Cricetulus griseus Actb (Actin, cytoplasmic 1) [G3GVD0]

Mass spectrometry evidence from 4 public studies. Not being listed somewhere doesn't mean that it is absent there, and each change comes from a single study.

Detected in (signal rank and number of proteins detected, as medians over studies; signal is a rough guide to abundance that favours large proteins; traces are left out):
  CHO-K1 cells | rank 1 of 4400 (3 studies, 1 to 230)
  CHO-K1GS cells | rank 120 of 4700 (1 study)

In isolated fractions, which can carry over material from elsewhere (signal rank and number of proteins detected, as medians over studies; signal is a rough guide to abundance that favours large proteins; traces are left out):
  CHO cells, culture medium | rank 9 of 1400 (1 study)